# Dolichyl-diphosphooligosaccharide--protein glycosyltransferase subunit 2 (Rpn2) in Rattus norvegicus

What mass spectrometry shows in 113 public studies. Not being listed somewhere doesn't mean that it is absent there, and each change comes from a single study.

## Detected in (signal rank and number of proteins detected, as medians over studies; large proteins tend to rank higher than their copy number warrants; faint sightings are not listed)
prostate: no. 77 of 3900 (1 study)
cardiac fibroblasts: no. 95 of 2800 (1 study)
primary hepatocytes: no. 100 of 2200 (1 study)
RCS cells: no. 180 of 3400 (1 study)
submandibular gland: no. 220 of 4700 (1 study)
R28 cells: no. 240 of 4200 (1 study)
PC12 cells: no. 230 of 3600 (1 study)
astrocytes: no. 180 of 2200 (2 studies, 130 to 240)
biotube graft: no. 160 of 1600 (1 study)
cardiomyocyte-neuron co-culture: no. 240 of 2500 (1 study)
heart primordium: no. 430 of 7200 (1 study)
primitive heart tube: no. 440 of 7100 (1 study)
INS-1E cells: no. 420 of 6300 (2 studies, 410 to 420)
liver: no. 310 of 3000 (14 studies, middle half 260 to 490)
liver microtissues: no. 170 of 880 (1 study)
cultured neuronal cells: no. 470 of 6300 (1 study)
INS-1 832/13 cells: no. 340 of 3200 (1 study)
bone marrow mesenchymal stromal cells: no. 520 of 7300 (1 study)
tendon: no. 91 of 220 (1 study)
periodontal ligament: no. 170 of 600 (1 study)
cochlea: no. 310 of 2000 (1 study)
neurointermediate lobe of pituitary: no. 610 of 7400 (2 studies, 360 to 850)
C6 cells: no. 240 of 1100 (2 studies, 220 to 250)
glomerulus: no. 590 of 6200 (1 study)
NR8383 cells: no. 490 of 3700 (2 studies, 300 to 670)
right atrium: no. 610 of 5700 (1 study)
ovary: no. 420 of 2400 (1 study)
Sertoli cells: no. 560 of 4400 (1 study)
left atrium: no. 670 of 5600 (1 study)
atrial cardiomyocytes: no. 620 of 4400 (1 study)
lung: no. 670 of 5100 (3 studies, 610 to 910)
kidney tubules: no. 740 of 5900 (1 study)
testis: no. 540 of 3000 (4 studies, 450 to 710)
NR8383 macrophages: no. 370 of 1300 (1 study)
left ventricle: no. 820 of 5400 (1 study)
cortical neurons: no. 660 of 3300 (2 studies, 650 to 670)
thymus: no. 710 of 3800 (1 study)
skin: no. 320 of 780 (1 study)
colon: no. 500 of 1800 (1 study)
cardiomyocytes: no. 710 of 3500 (4 studies, 190 to 820)
kidney: no. 770 of 4000 (6 studies, 620 to 1100)
heart ventricle: no. 580 of 2100 (1 study)
lateral septum: no. 810 of 3800 (1 study)
trigeminal ganglion: no. 940 of 4800 (1 study)
INS-1 cells: no. 970 of 5000 (1 study)
spermatids: no. 920 of 4200 (1 study)
spleen: no. 730 of 2600 (1 study)
oligodendrocyte precursor cells: no. 840 of 3400 (1 study)
spinal cord: no. 1100 of 5500 (4 studies, 940 to 3300)
right ventricle: no. 1100 of 5300 (1 study)
skeletal muscle: no. 760 of 2600 (2 studies, 720 to 810)
cerebellar white matter: no. 1100 of 4900 (1 study)
spermatocytes: no. 1000 of 4300 (1 study)
cerebellum molecular layer: no. 1200 of 5100 (1 study)
blood: no. 620 of 1400 (1 study)
medial amygdala: no. 1100 of 4500 (1 study)
medial prefrontal cortex: no. 1200 of 4500 (1 study)
hippocampus: no. 1300 of 4200 (10 studies, middle half 1200 to 1500)
muscle: no. 760 of 1400 (1 study)
heart left ventricle: no. 1200 of 3300 (4 studies, 820 to 1600)
neocortex: no. 1200 of 3300 (1 study)
brain: no. 1300 of 3200 (9 studies, middle half 1100 to 1500)
heart: no. 1200 of 2100 (11 studies, middle half 1100 to 1300)
nucleus accumbens: no. 2000 of 5900 (2 studies, 1200 to 2800)
cerebral cortex: no. 1600 of 3900 (1 study)
frontal cortex: no. 2300 of 5800 (2 studies, 2100 to 2400)

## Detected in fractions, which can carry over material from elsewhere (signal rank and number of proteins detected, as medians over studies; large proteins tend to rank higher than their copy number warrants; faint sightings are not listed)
L6 myoblasts, membranes: no. 100 of 6200 (1 study)
INS-1E cells, membranes: no. 140 of 9300 (1 study)
spermatids, manchette: no. 110 of 1700 (1 study)
liver, microsomes: no. 230 of 5400 (1 study)
cardiomyocytes, membranes and myofilaments: no. 240 of 1500 (1 study)
INS-1E cells, nucleus: no. 620 of 9300 (1 study)
cultured neurons, membranes: no. 330 of 2300 (1 study)
PC12 cells, culture medium: no. 240 of 1200 (1 study)
hippocampus, synaptoneurosomes: no. 470 of 3800 (1 study)
prefrontal cortex, synaptosomes: no. 360 of 1800 (1 study)
right ventricle, mitochondria: no. 580 of 2500 (1 study)
striatum, membranes: no. 680 of 2400 (1 study)
frontal cortex, synaptosomes: no. 1500 of 6700 (1 study)

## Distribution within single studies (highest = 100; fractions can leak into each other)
liver 100, testis 47, kidney 31, lung 31, down to heart 10
liver 100, testis 69, kidney 44, brain 29
fractions of INS-1E cells: membranes 100, nucleus 35, whole 35, cytoplasm 1

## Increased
angiotumoroids of primary rat breast tumor cells co-cultured with adipose-derived microvascular fragments in low-attachment culture vs spheroids of primary rat breast tumor cells grown in low-attachment culture | angiotumoroid (tumor cells plus microvascular fragments) vs tumor cell spheroid | 1.6× (n=4)
heart tissue of rats | myocardial infarction vs sham operation, 15 days after operation | 1.7× (n=3)

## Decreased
membrane-enriched fraction of rat L6 myoblast cell line differentiated into myotubes | 3 days of differentiation vs undifferentiated myoblasts | 1.4× (n=3)
membrane-enriched fraction of rat L6 myoblast cell line differentiated into myotubes | 7-day myotubes vs undifferentiated myoblasts | 1.8× (n=3)

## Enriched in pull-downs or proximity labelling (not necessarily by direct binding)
RFP-Trap pull-downs from neonatal rat ventricular myocytes | PDE2A2-mCherry pull-down vs mCherry alone | quantified only in PDE2A2 bait (n=3)
RFP-Trap pull-downs from neonatal rat ventricular myocytes | PDE3A1-mCherry pull-down vs mCherry alone | quantified only in PDE3A1 bait (n=3)

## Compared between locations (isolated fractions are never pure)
Rattus norvegicus brain | synaptic vesicle fraction vs synaptosome fraction | 1.8× lower (n=3)
Rattus norvegicus | brain vs liver | 3.4× lower (n=3)
Rattus norvegicus | C6 glioma cells vs astrocytes | 1.7× lower (n=11)
Rattus norvegicus | cardiac fibroblasts vs cardiomyocytes | 1.5× higher (n=3)
femoral bone tissue of rats | defect callus with scaffold vs contralateral bone, diabetic rats, 21 days | 1.4× lower (n=4)
Rattus norvegicus INS-1E cells | cytoplasm vs total lysate | 45× lower (n=3)
Rattus norvegicus INS-1E cells | membrane fraction vs total lysate | 2.3× higher (n=3)
Rattus norvegicus | kidney vs liver | 2.3× lower (n=3)
Rattus norvegicus | liver vs brain | 5.8× higher (n=8, technical repeats)
Rattus norvegicus | skeletal muscle vs liver, both fresh frozen | 5.8× lower (n=4)
heart tissue of rats | right atrium vs right ventricle | 1.9× higher (n=3)
Rattus norvegicus | skeletal muscle vs heart | 2.2× higher (n=8, technical repeats)
Rattus norvegicus | testis vs liver, both fresh frozen | 2.1× lower (n=4)